Adcy2 (Adenylate cyclase type 2) in Mus musculus

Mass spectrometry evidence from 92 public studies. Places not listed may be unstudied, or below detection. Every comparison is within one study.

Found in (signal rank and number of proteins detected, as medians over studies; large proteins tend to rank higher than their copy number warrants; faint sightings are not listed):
• primary neurons  rank 730 of 9200 (1 study)
• medial prefrontal cortex  rank 1200 of 2400 (1 study)
• cerebral cortex  rank 2100 of 6300 (9 studies, middle half 1900 to 3900)
• striatum  rank 2600 of 7800 (3 studies, 1300 to 3400)
• prefrontal cortex  rank 2200 of 5600 (4 studies, 1600 to 2500)
• mixed forebrain culture  rank 1800 of 3300 (1 study)
• dentate gyrus  rank 2300 of 4700 (1 study)
• brain  rank 2500 of 6000 (25 studies, middle half 2300 to 3100)
• retina  rank 2700 of 6700 (4 studies, 720 to 3200)
• cortex  rank 2500 of 5400 (2 studies, 2200 to 2800)
• frontal cortex  rank 2700 of 5400 (2 studies, 2400 to 2900)
• hippocampus  rank 2600 of 5000 (25 studies, middle half 2200 to 3400)
• corpus callosum  rank 2700 of 5100 (2 studies, 2600 to 2700)
• thalamus  rank 3700 of 8800 (1 study)
• neural retina  rank 3300 of 6200 (2 studies, 3200 to 3300)
• hippocampal neurons  rank 3600 of 7300 (2 studies, 3400 to 3700)
• quadriceps muscle  rank 2700 of 4000 (1 study)
• hypothalamus  rank 3700 of 6700 (4 studies, 2100 to 4300)
• cerebellum  rank 4300 of 6800 (2 studies, 3700 to 4900)
• spinal cord  rank 4400 of 6900 (1 study)
• diaphragm  rank 4200 of 6100 (1 study)
• forebrain  rank 4800 of 7600 (1 study)
• cortical neurons  rank 5700 of 8600 (1 study)
• kidney  rank 6700 of 11000 (1 study)
• liver  rank 6800 of 11000 (1 study)

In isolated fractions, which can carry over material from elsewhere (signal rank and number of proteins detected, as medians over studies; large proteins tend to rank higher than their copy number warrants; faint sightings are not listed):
• brain, membranes  rank 730 of 4300 (2 studies, 680 to 770)
• striatum, synaptosomes  rank 1100 of 7800 (1 study)
• forebrain, integral membranes  rank 580 of 1900 (1 study)
• cerebral cortex, synaptoneurosomes  rank 1800 of 8600 (1 study)
• cerebral cortex, synaptosomes  rank 2000 of 8100 (1 study)
• hippocampus, synaptosomes  rank 2000 of 8100 (1 study)

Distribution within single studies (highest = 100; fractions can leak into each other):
• brain 100, kidney 25, liver 25
• brain 100, lung 16, bone marrow 15
• frontal cortex 100, hippocampus 91, olfactory bulb 74, tectum 65, down to cerebellum 42

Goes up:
• 4 weeks vs 1 week of age — brain of C57BL/6J mice — 1.7-fold (n=9)

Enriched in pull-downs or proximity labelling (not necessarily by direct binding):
• PSD95 intrabody-TurboID vs control TurboID, AppNL-G-F mice, 1 month — biotinylated proteins captured from hippocampal CA1 pyramidal neurons of mice — 2.3-fold (n=4)

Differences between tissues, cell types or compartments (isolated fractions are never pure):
• cerebellum vs hippocampus, males — Mus musculus synaptic membranes — 7.7-fold lower (n=4)
• cerebellum vs frontal cortex — Mus musculus — 2.3-fold lower (n=8)
• kidney vs brain — Mus musculus — 4-fold lower (n=2)
• liver vs brain — Mus musculus — 4.1-fold lower (n=2)

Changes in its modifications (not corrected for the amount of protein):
• T481 phosphorylation (Q80TL1): TrkC D240A;D242A knock-in vs wild type — cortex of 4-6 week-old mice — 1.5-fold higher (n=4)
• T481 phosphorylation (Q80TL1): TrkC D240A;D242A knock-in vs wild type — hippocampus of 4-week-old mice — 1.5-fold higher (n=4)